NIT2 (Nitrilase family member 2), Oryctolagus cuniculus

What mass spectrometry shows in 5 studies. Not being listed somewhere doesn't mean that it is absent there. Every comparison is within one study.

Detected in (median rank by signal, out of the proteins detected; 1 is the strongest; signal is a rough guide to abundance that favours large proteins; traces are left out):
seminal plasma; no. 220 of 460 (1 study)
liver; no. 390 of 800 (3 studies, 370 to 420)
heart left ventricle; no. 910 of 4300 (1 study)
liver (Oryctolagus cuniculus with Rabbit haemorrhagic disease virus); no. 490 of 1200 (1 study)